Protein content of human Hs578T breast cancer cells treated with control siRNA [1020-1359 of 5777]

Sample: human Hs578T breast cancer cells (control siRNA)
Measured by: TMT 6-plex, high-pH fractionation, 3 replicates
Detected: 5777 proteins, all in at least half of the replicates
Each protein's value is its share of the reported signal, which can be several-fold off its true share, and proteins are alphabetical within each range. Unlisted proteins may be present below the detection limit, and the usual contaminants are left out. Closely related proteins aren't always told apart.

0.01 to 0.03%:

| Gene | Protein id | Protein name |
| --- | --- | --- |
| ABCC1 | P33527 | Multidrug resistance-associated protein 1 |
| ABCF2 | Q9UG63 | ATP-binding cassette sub-family F member 2 |
| ACOT2 | P49753 | Acyl-coenzyme A thioesterase 2, mitochondrial |
| ACOT7 | O00154 | Cytosolic acyl coenzyme A thioester hydrolase |
| ACOT9 | Q9Y305 | Acyl-coenzyme A thioesterase 9, mitochondrial |
| ACOX1 | Q15067 | Peroxisomal acyl-coenzyme A oxidase 1 |
| ACSL4 | O60488 | Long-chain-fatty-acid--CoA ligase 4 |
| ADRM1 | Q16186 | Proteasomal ubiquitin receptor ADRM1 |
| ADSS2 | P30520 | Adenylosuccinate synthetase isozyme 2 |
| AGK | Q53H12 | Acylglycerol kinase, mitochondrial |
| AHSA1 | O95433 | Activator of 90 kDa heat shock protein ATPase homolog 1 |
| AIMP2 | Q13155 | Aminoacyl tRNA synthase complex-interacting multifunctional protein 2 |
| AK2 | P54819 | Adenylate kinase 2, mitochondrial |
| ALDH1B1 | P30837 | Aldehyde dehydrogenase X, mitochondrial |
| ALDH9A1 | P49189 | 4-trimethylaminobutyraldehyde dehydrogenase |
| ALG2 | Q9H553 | Alpha-1,3/1,6-mannosyltransferase ALG2 |
| ANKLE2 | Q86XL3 | Ankyrin repeat and LEM domain-containing protein 2 |
| ANXA7 | P20073 | Annexin A7 |
| AP1B1 | Q10567 | AP-1 complex subunit beta-1 |
| AP1G1 | O43747 | AP-1 complex subunit gamma-1 |
| APP | P05067 | Amyloid-beta precursor protein |
| ARF3 | P61204 | ADP-ribosylation factor 3 |
| ARL6IP5 | O75915 | PRA1 family protein 3 |
| ARPC1B | O15143 | Actin-related protein 2/3 complex subunit 1B |
| ASCC3 | Q8N3C0 | Activating signal cointegrator 1 complex subunit 3 |
| ATL1 | Q8WXF7 | Atlastin-1 |
| ATP5IF1 | Q9UII2 | ATPase inhibitor, mitochondrial |
| ATP5ME | P56385 | ATP synthase F(0) complex subunit e, mitochondrial |
| ATP6V0D1 | F5GYQ1 | V-type proton ATPase subunit d 1 |
| ATXN10 | Q9UBB4 | Ataxin-10 |
| AUP1 | Q9Y679 | Lipid droplet-regulating VLDL assembly factor AUP1 |
| AXL | P30530 | Tyrosine-protein kinase receptor UFO |
| BCAP29 | Q9UHQ4 | B-cell receptor-associated protein 29 |
| BCL2L13 | Q9BXK5 | Bcl-2-like protein 13 |
| BCL2L2 | Q92843 | Bcl-2-like protein 2 |
| BGN | P21810 | Biglycan |
| BMS1 | Q14692 | Ribosome biogenesis protein BMS1 homolog |
| BPNT2 | Q9NX62 | Golgi-resident adenosine 3',5'-bisphosphate 3'-phosphatase |
| BRIX1 | Q8TDN6 | Ribosome biogenesis protein BRX1 homolog |
| BTF3 | P20290 | Transcription factor BTF3 |
| BUB3 | O43684 | Mitotic checkpoint protein BUB3 |
| CAPNS1 | P04632 | Calpain small subunit 1 |
| CARM1 | Q86X55 | Histone-arginine methyltransferase CARM1 |
| CARS2 | Q9HA77 | Probable cysteine--tRNA ligase, mitochondrial |
| CAVIN3 | Q969G5 | Caveolae-associated protein 3 |
| CBS | P35520 | Cystathionine beta-synthase |
| CD63 | P08962 | CD63 antigen |
| CEBPZ | Q03701 | CCAAT/enhancer-binding protein zeta |
| CHMP4B | Q9H444 | Charged multivesicular body protein 4b |
| CHTOP | Q9Y3Y2 | Chromatin target of PRMT1 protein |
| CLCC1 | Q96S66 | Chloride channel CLIC-like protein 1 |
| CLINT1 | Q14677 | Clathrin interactor 1 |
| CLIP1 | P30622 | CAP-Gly domain-containing linker protein 1 |
| CLPB | Q9H078 | Mitochondrial disaggregase |
| CLPP | Q16740 | ATP-dependent Clp protease proteolytic subunit, mitochondrial |
| CLPTM1L | Q96KA5 | Lipid scramblase CLPTM1L |
| CNBP | P62633 | CCHC-type zinc finger nucleic acid binding protein |
| CNN2 | B4DUT8 | Calponin |
| CNN3 | Q15417 | Calponin-3 |
| CNOT1 | A5YKK6 | CCR4-NOT transcription complex subunit 1 |
| COL18A1 | P39060 | Collagen alpha-1(XVIII) chain |
| COPS4 | Q9BT78 | COP9 signalosome complex subunit 4 |
| COX5A | P20674 | Cytochrome c oxidase subunit 5A, mitochondrial |
| COX5B | P10606 | Cytochrome c oxidase subunit 5B, mitochondrial |
| CPNE1 | B0QZ18 | Copine-1 |
| CPS1 | P31327 | Carbamoyl-phosphate synthase [ammonia], mitochondrial |
| CPSF6 | Q16630 | Cleavage and polyadenylation specificity factor subunit 6 |
| CRYZ | Q08257 | Quinone oxidoreductase |
| CTAGE5 | G3V599 | cTAGE family member 5 |
| CTHRC1 | Q96CG8 | Collagen triple helix repeat-containing protein 1 |
| CTPS1 | P17812 | CTP synthase 1 |
| CTSA | X6R8A1 | Carboxypeptidase |
| CYB5R1 | Q9UHQ9 | NADH-cytochrome b5 reductase 1 |
| CYFIP1 | Q7L576 | Cytoplasmic FMR1-interacting protein 1 |
| DAD1 | P61803 | Dolichyl-diphosphooligosaccharide--protein glycosyltransferase subunit DAD1 |
| DAP3 | P51398 | Small ribosomal subunit protein mS29 |
| DARS2 | Q6PI48 | Aspartate--tRNA ligase, mitochondrial |
| DDAH2 | O95865 | Putative hydrolase DDAH2 |
| DDX10 | Q13206 | Probable ATP-dependent RNA helicase DDX10 |
| DDX24 | Q9GZR7 | ATP-dependent RNA helicase DDX24 |
| DDX42 | Q86XP3 | ATP-dependent RNA helicase DDX42 |
| DDX54 | Q8TDD1 | ATP-dependent RNA helicase DDX54 |
| DHX16 | O60231 | Pre-mRNA-splicing factor ATP-dependent RNA helicase DHX16 |
| DIAPH1 | O60610 | Protein diaphanous homolog 1 |
| DNAJA1 | P31689 | DnaJ homolog subfamily A member 1 |
| DNAJC10 | Q8IXB1 | DnaJ homolog subfamily C member 10 |
| DNAJC8 | O75937 | DnaJ homolog subfamily C member 8 |
| DNAJC9 | Q8WXX5 | DnaJ homolog subfamily C member 9 |
| DNMT1 | P26358 | DNA (cytosine-5)-methyltransferase 1 |
| DPM1 | H0Y368 | Dolichol-phosphate mannosyltransferase subunit 1 |
| ECE1 | P42892 | Endothelin-converting enzyme 1 |
| EDC4 | Q6P2E9 | Enhancer of mRNA-decapping protein 4 |
| EDF1 | O60869 | Endothelial differentiation-related factor 1 |
| EEF1E1 | O43324 | Eukaryotic translation elongation factor 1 epsilon-1 |
| EFHD2 | Q96C19 | EF-hand domain-containing protein D2 |
| EIF2B4 | Q9UI10 | Translation initiation factor eIF2B subunit delta |
| EIF3E | P60228 | Eukaryotic translation initiation factor 3 subunit E |
| EIF3I | Q13347 | Eukaryotic translation initiation factor 3 subunit I |
| EIF3J | O75822 | Eukaryotic translation initiation factor 3 subunit J |
| EIF3K | Q9UBQ5 | Eukaryotic translation initiation factor 3 subunit K |
| EIF4H | Q15056 | Eukaryotic translation initiation factor 4H |
| EIF6 | P56537 | Eukaryotic translation initiation factor 6 |
| ENDOD1 | O94919 | Endonuclease domain-containing 1 protein |
| ERP44 | Q9BS26 | Endoplasmic reticulum resident protein 44 |
| ETFDH | Q16134 | Electron transfer flavoprotein-ubiquinone oxidoreductase, mitochondrial |
| EXOSC10 | Q01780 | Exosome complex component 10 |
| FAF2 | Q96CS3 | FAS-associated factor 2 |
| FAM3C | Q92520 | Protein FAM3C |
| FAP | Q12884 | Prolyl endopeptidase FAP |
| FBLIM1 | Q8WUP2 | Filamin-binding LIM protein 1 |
| FBN1 | P35555 | Fibrillin-1 |
| FEN1 | P39748 | Flap endonuclease 1 |
| FKBP8 | Q14318 | Peptidyl-prolyl cis-trans isomerase FKBP8 |
| FSTL1 | Q12841 | Follistatin-related protein 1 |
| FXR2 | P51116 | RNA-binding protein FXR2 |
| GADD45GIP1 | Q8TAE8 | Large ribosomal subunit protein mL64 |
| GBA1 | P04062 | Lysosomal acid glucosylceramidase |
| GBE1 | Q04446 | 1,4-alpha-glucan-branching enzyme |
| GBF1 | Q92538 | Golgi-specific brefeldin A-resistance guanine nucleotide exchange factor 1 |
| GEMIN5 | Q8TEQ6 | Gem-associated protein 5 |
| GGH | Q92820 | Gamma-glutamyl hydrolase |
| GLB1 | P16278 | Beta-galactosidase |
| GNAQ | P50148 | Guanine nucleotide-binding protein G(q) subunit alpha |
| GNAS | P63092 | Guanine nucleotide-binding protein G(s) subunit alpha isoforms short |
| GNB1 | P62873 | Guanine nucleotide-binding protein G(I)/G(S)/G(T) subunit beta-1 |
| GNL3 | Q9BVP2 | Guanine nucleotide-binding protein-like 3 |
| GPC1 | P35052 | Glypican-1 |
| GSPT1 | P15170 | Eukaryotic peptide chain release factor GTP-binding subunit ERF3A |
| GSR | P00390 | Glutathione reductase, mitochondrial |
| GSTK1 | Q9Y2Q3 | Glutathione S-transferase kappa 1 |
| H1-10 | Q92522 | Histone H1.10 |
| H1-3 | P16402 | Histone H1.3 |
| H3BN98 | H3BN98 | 40S ribosomal protein S15a |
| HACD3 | Q9P035 | Very-long-chain (3R)-3-hydroxyacyl-CoA dehydratase 3 |
| HADH | Q16836 | Hydroxyacyl-coenzyme A dehydrogenase, mitochondrial |
| HCCS | P53701 | Holocytochrome c-type synthase |
| HDAC1 | Q13547 | Histone deacetylase 1 |
| HGS | O14964 | Hepatocyte growth factor-regulated tyrosine kinase substrate |
| HIBCH | Q6NVY1 | 3-hydroxyisobutyryl-CoA hydrolase, mitochondrial |
| HMGN4 | O00479 | High mobility group nucleosome-binding domain-containing protein 4 |
| HMOX2 | A0A087WT44 | Heme oxygenase 2 |
| HNRNPF | P52597 | Heterogeneous nuclear ribonucleoprotein F |
| HOOK3 | Q86VS8 | Protein Hook homolog 3 |
| HSPA13 | P48723 | Heat shock 70 kDa protein 13 |
| IGFBP7 | Q16270 | Insulin-like growth factor-binding protein 7 |
| IK | Q13123 | Protein Red |
| JAK1 | P23458 | Tyrosine-protein kinase JAK1 |
| KPNA4 | O00629 | Importin subunit alpha-3 |
| KPNA6 | O60684 | Importin subunit alpha-7 |
| KRR1 | Q13601 | KRR1 small subunit processome component homolog |
| LACTB | P83111 | Serine beta-lactamase-like protein LACTB, mitochondrial |
| LAMP1 | P11279 | Lysosome-associated membrane glycoprotein 1 |
| LNPEP | Q9UIQ6 | Leucyl-cystinyl aminopeptidase |
| LSG1 | Q9H089 | Large subunit GTPase 1 homolog |
| LUC7L3 | J3KPP4 | Cisplatin resistance-associated overexpressed protein, isoform CRA_b |
| MAGED2 | Q9UNF1 | Melanoma-associated antigen D2 |
| MAP4K4 | O95819 | Mitogen-activated protein kinase kinase kinase kinase 4 |
| MAP7D1 | Q3KQU3 | MAP7 domain-containing protein 1 |
| MAPK1 | P28482 | Mitogen-activated protein kinase 1 |
| MAT2A | P31153 | S-adenosylmethionine synthase isoform type-2 |
| MCCC2 | Q9HCC0 | Methylcrotonoyl-CoA carboxylase beta chain, mitochondrial |
| MDC1 | Q14676 | Mediator of DNA damage checkpoint protein 1 |
| MDN1 | Q9NU22 | Midasin |
| MGST1 | P10620 | Microsomal glutathione S-transferase 1 |
| MRPL12 | P52815 | Large ribosomal subunit protein bL12m |
| MRPL15 | Q9P015 | Large ribosomal subunit protein uL15m |
| MRPL37 | Q9BZE1 | Large ribosomal subunit protein mL37 |
| MRPL39 | Q9NYK5 | Large ribosomal subunit protein mL39 |
| MRPL46 | Q9H2W6 | Large ribosomal subunit protein mL46 |
| MRPL9 | Q9BYD2 | Large ribosomal subunit protein bL9m |
| MRPS27 | Q92552 | Small ribosomal subunit protein mS27 |
| MRPS5 | P82675 | Small ribosomal subunit protein uS5m |
| MTCH1 | Q9NZJ7 | Mitochondrial carrier homolog 1 |
| MTCH2 | Q9Y6C9 | Mitochondrial carrier homolog 2 |
| MTHFD2 | P13995 | Bifunctional methylenetetrahydrofolate dehydrogenase/cyclohydrolase, mitochondrial |
| MTREX | P42285 | Exosome RNA helicase MTR4 |
| MYL9 | P24844 | Myosin regulatory light polypeptide 9 |
| MYO6 | Q9UM54 | Unconventional myosin-VI |
| MYO9B | M0R0P8 | Unconventional myosin-IXb |
| NAMPT | P43490 | Nicotinamide phosphoribosyltransferase |
| NAPG | Q99747 | Gamma-soluble NSF attachment protein |
| NDUFA10 | E7ESZ7 | NADH dehydrogenase [ubiquinone] 1 alpha subcomplex subunit 10, mitochondrial |
| NDUFAF2 | Q8N183 | NADH dehydrogenase [ubiquinone] 1 alpha subcomplex assembly factor 2 |
| NDUFV1 | P49821 | NADH dehydrogenase [ubiquinone] flavoprotein 1, mitochondrial |
| NIBAN1 | Q9BZQ8 | Protein Niban 1 |
| NIFK | Q9BYG3 | MKI67 FHA domain-interacting nucleolar phosphoprotein |
| NIPBL | Q6KC79 | Nipped-B-like protein |
| NOC2L | Q9Y3T9 | Nucleolar complex protein 2 homolog |
| NOL11 | Q9H8H0 | Nucleolar protein 11 |
| NOLC1 | Q14978 | Nucleolar and coiled-body phosphoprotein 1 |
| NOP16 | Q9Y3C1 | Nucleolar protein 16 |
| NPC1 | O15118 | NPC intracellular cholesterol transporter 1 |
| NRAS | P01111 | GTPase NRas |
| NRP1 | O14786 | Neuropilin-1 |
| NSFL1C | Q9UNZ2 | NSFL1 cofactor p47 |
| NUDCD1 | Q96RS6 | NudC domain-containing protein 1 |
| NUDT21 | O43809 | Cleavage and polyadenylation specificity factor subunit 5 |
| NUP160 | Q12769 | Nuclear pore complex protein Nup160 |
| NUP214 | P35658 | Nuclear pore complex protein Nup214 |
| NUP50 | Q9UKX7 | Nuclear pore complex protein Nup50 |
| NUP85 | Q9BW27 | Nuclear pore complex protein Nup85 |
| NUP88 | Q99567 | Nuclear pore complex protein Nup88 |
| OCIAD1 | Q9NX40 | OCIA domain-containing protein 1 |
| OLA1 | J3KQ32 | Obg-like ATPase 1 |
| OSBP | P22059 | Oxysterol-binding protein 1 |
| PAK2 | Q13177 | Serine/threonine-protein kinase PAK 2 |
| PALM2AKAP2 | Q9Y2D5 | PALM2-AKAP2 fusion protein |
| PCMT1 | H7BY58 | Protein-L-isoaspartate O-methyltransferase |
| PDGFRB | P09619 | Platelet-derived growth factor receptor beta |
| PDHX | O00330 | Pyruvate dehydrogenase protein X component, mitochondrial |
| PDIA5 | Q14554 | Protein disulfide-isomerase A5 |
| PDLIM4 | P50479 | PDZ and LIM domain protein 4 |
| PEDS1-UBE2V1 | I3L0A0 | HCG2044781 |
| PELP1 | C9JFV4 | Proline-, glutamic acid- and leucine-rich protein 1 |
| PEX14 | O75381 | Peroxisomal membrane protein PEX14 |
| PGM3 | O95394 | Phosphoacetylglucosamine mutase |
| PGRMC2 | O15173 | Membrane-associated progesterone receptor component 2 |
| PIGT | Q969N2 | GPI-anchor transamidase component PIGT |
| PITPNB | P48739 | Phosphatidylinositol transfer protein beta isoform |
| PLBD2 | Q8NHP8 | Putative phospholipase B-like 2 |
| PMPCB | O75439 | Mitochondrial-processing peptidase subunit beta |
| PNPLA6 | Q8IY17 | Patatin-like phospholipase domain-containing protein 6 |
| PNPT1 | Q8TCS8 | Polyribonucleotide nucleotidyltransferase 1, mitochondrial |
| POFUT2 | Q9Y2G5 | GDP-fucose protein O-fucosyltransferase 2 |
| PPA1 | Q15181 | Inorganic pyrophosphatase |
| PPFIBP1 | Q86W92 | Liprin-beta-1 |
| PRKACA | P17612 | cAMP-dependent protein kinase catalytic subunit alpha |
| PRKAR1A | P10644 | cAMP-dependent protein kinase type I-alpha regulatory subunit |
| PRKAR2A | P13861 | cAMP-dependent protein kinase type II-alpha regulatory subunit |
| PRKCA | P17252 | Protein kinase C alpha type |
| PRPF4 | O43172 | U4/U6 small nuclear ribonucleoprotein Prp4 |
| PRRC2A | P48634 | Protein PRRC2A |
| PSMA2 | P25787 | Proteasome subunit alpha type-2 |
| PSMA6 | G3V5Z7 | Proteasome subunit alpha type |
| PSMB1 | P20618 | Proteasome subunit beta type-1 |
| PSMB5 | P28074 | Proteasome subunit beta type-5 |
| PSMB7 | Q99436 | Proteasome subunit beta type-7 |
| PSMD5 | Q16401 | 26S proteasome non-ATPase regulatory subunit 5 |
| PSMD6 | Q15008 | 26S proteasome non-ATPase regulatory subunit 6 |
| PSME1 | Q06323 | Proteasome activator complex subunit 1 |
| PTCD3 | Q96EY7 | Small ribosomal subunit protein mS39 |
| PTMA | H7C2N1 | Thymosin alpha-1 |
| PYCR2 | Q96C36 | Pyrroline-5-carboxylate reductase 2 |
| PYGL | P06737 | Glycogen phosphorylase, liver form |
| RAB13 | P51153 | Ras-related protein Rab-13 |
| RAB1B | Q9H0U4 | Ras-related protein Rab-1B |
| RAB34 | Q9BZG1 | Ras-related protein Rab-34 |
| RBM12B | Q8IXT5 | RNA-binding protein 12B |
| RBM8A | Q9Y5S9 | RNA-binding protein 8A |
| RCN2 | Q14257 | Reticulocalbin-2 |
| RDH11 | Q8TC12 | Retinol dehydrogenase 11 |
| RETSAT | Q6NUM9 | All-trans-retinol 13,14-reductase |
| REXO2 | Q9Y3B8 | Oligoribonuclease, mitochondrial |
| RHOG | P84095 | Rho-related GTP-binding protein RhoG |
| RMDN1 | Q96DB5 | Regulator of microtubule dynamics protein 1 |
| ROBO1 | Q9Y6N7 | Roundabout homolog 1 |
| ROCK2 | O75116 | Rho-associated protein kinase 2 |
| RPL14 | P50914 | Large ribosomal subunit protein eL14 |
| RPL18 | J3QQ67 | 60S ribosomal protein L18 |
| RPL27A | P46776 | Large ribosomal subunit protein uL15 |
| RPL31 | P62899 | Large ribosomal subunit protein eL31 |
| RPL36 | Q9Y3U8 | Large ribosomal subunit protein eL36 |
| RPL37A | P61513 | Large ribosomal subunit protein eL43 |
| RPLP1 | P05386 | Large ribosomal subunit protein P1 |
| RPS21 | P63220 | Small ribosomal subunit protein eS21 |
| RPS23 | P62266 | Small ribosomal subunit protein uS12 |
| RPS24 | P62847 | Small ribosomal subunit protein eS24 |
| RRP1 | P56182 | Ribosomal RNA processing protein 1 homolog A |
| RSF1 | Q96T23 | Remodeling and spacing factor 1 |
| S100A13 | Q99584 | Protein S100-A13 |
| S100A4 | P26447 | Protein S100-A4 |
| SACS | Q9NZJ4 | Sacsin |
| SAE1 | Q9UBE0 | SUMO-activating enzyme subunit 1 |
| SAMM50 | Q9Y512 | Sorting and assembly machinery component 50 homolog |
| SBF1 | O95248 | Myotubularin-related protein 5 |
| SCAMP1 | O15126 | Secretory carrier-associated membrane protein 1 |
| SCAMP3 | O14828 | Secretory carrier-associated membrane protein 3 |
| SDF4 | Q9BRK5 | 45 kDa calcium-binding protein |
| SEC24C | P53992 | Protein transport protein Sec24C |
| SEPTIN9 | Q9UHD8 | Septin-9 |
| SFN | P31947 | 14-3-3 protein sigma |
| SFXN1 | Q9H9B4 | Sideroflexin-1 |
| SLC16A1 | P53985 | Monocarboxylate transporter 1 |
| SLC25A13 | Q9UJS0 | Electrogenic aspartate/glutamate antiporter SLC25A13, mitochondrial |
| SLC39A14 | Q15043 | Metal cation symporter ZIP14 |
| SLC39A7 | Q92504 | Zinc transporter SLC39A7 |
| SLMAP | Q14BN4 | Sarcolemmal membrane-associated protein |
| SMARCA4 | P51532 | SWI/SNF-related matrix-associated actin-dependent regulator of chromatin subfamily A member 4 |
| SMARCE1 | Q969G3 | SWI/SNF-related matrix-associated actin-dependent regulator of chromatin subfamily E member 1 |
| SNAP23 | O00161 | Synaptosomal-associated protein 23 |
| SNX6 | Q9UNH7 | Sorting nexin-6 |
| SOD1 | P00441 | Superoxide dismutase [Cu-Zn] |
| SORBS2 | O94875 | Sorbin and SH3 domain-containing protein 2 |
| SP100 | P23497 | Nuclear autoantigen Sp-100 |
| SPATS2L | Q9NUQ6 | SPATS2-like protein |
| SQOR | Q9Y6N5 | Sulfide:quinone oxidoreductase, mitochondrial |
| SRP14 | P37108 | Signal recognition particle 14 kDa protein |
| SRP9 | P49458 | Signal recognition particle 9 kDa protein |
| SRSF3 | P84103 | Serine/arginine-rich splicing factor 3 |
| STX12 | Q86Y82 | Syntaxin-12 |
| SUCLG1 | P53597 | Succinate--CoA ligase [ADP/GDP-forming] subunit alpha, mitochondrial |
| SUGP2 | M0R2Z9 | SURP and G-patch domain-containing protein 2 |
| SULF1 | Q8IWU6 | Extracellular sulfatase Sulf-1 |
| SWAP70 | Q9UH65 | Switch-associated protein 70 |
| SYNE1 | Q8NF91 | Nesprin-1 |
| TACC1 | O75410 | Transforming acidic coiled-coil-containing protein 1 |
| TBCA | E5RJD8 | Tubulin-specific chaperone A |
| TBRG4 | Q969Z0 | FAST kinase domain-containing protein 4 |
| TIMM50 | Q3ZCQ8 | Mitochondrial import inner membrane translocase subunit TIM50 |
| TMED1 | Q13445 | Transmembrane emp24 domain-containing protein 1 |
| TMEM109 | Q9BVC6 | Voltage-gated monoatomic cation channel TMEM109 |
| TMEM87A | Q8NBN3 | Transmembrane protein 87A |
| TMTC3 | Q6ZXV5 | Protein O-mannosyl-transferase TMTC3 |
| TMX2 | Q9Y320 | Thioredoxin-related transmembrane protein 2 |
| TNKS1BP1 | Q9C0C2 | 182 kDa tankyrase-1-binding protein |
| TP53BP1 | Q12888 | TP53-binding protein 1 |
| TRIO | O75962 | Triple functional domain protein |
| TRIOBP | Q9H2D6 | TRIO and F-actin-binding protein |
| TSFM | P43897 | Elongation factor Ts, mitochondrial |
| TUBA1B | P68363 | Tubulin alpha-1B chain |
| TXLNA | P40222 | Alpha-taxilin |
| TXN | P10599 | Thioredoxin |
| UNC45A | Q9H3U1 | Protein unc-45 homolog A |
| UQCRB | P14927 | Cytochrome b-c1 complex subunit 7 |
| USP10 | Q14694 | Ubiquitin carboxyl-terminal hydrolase 10 |
| USP5 | P45974 | Ubiquitin carboxyl-terminal hydrolase 5 |
| USP7 | Q93009 | Ubiquitin carboxyl-terminal hydrolase 7 |
| UTP20 | O75691 | Small subunit processome component 20 homolog |
| UTP6 | Q9NYH9 | U3 small nucleolar RNA-associated protein 6 homolog |
| VPS13C | Q709C8 | Intermembrane lipid transfer protein VPS13C |
| VPS29 | F8VXU5 | Vacuolar protein sorting-associated protein 29 |
| WDR18 | Q9BV38 | WD repeat-containing protein 18 |
| WDR36 | Q8NI36 | WD repeat-containing protein 36 |
| XRN2 | Q9H0D6 | 5'-3' exoribonuclease 2 |
| YES1 | J3QRU1 | Tyrosine-protein kinase Yes |
| YWHAG | P61981 | 14-3-3 protein gamma |
| ZC3H18 | E7ERS3 | Zinc finger CCCH domain-containing protein 18 |
| ZC3HAV1 | Q7Z2W4 | Zinc finger CCCH-type antiviral protein 1 |
| ZNF638 | Q14966 | Zinc finger protein 638 |
| ZW10 | O43264 | Centromere/kinetochore protein zw10 homolog |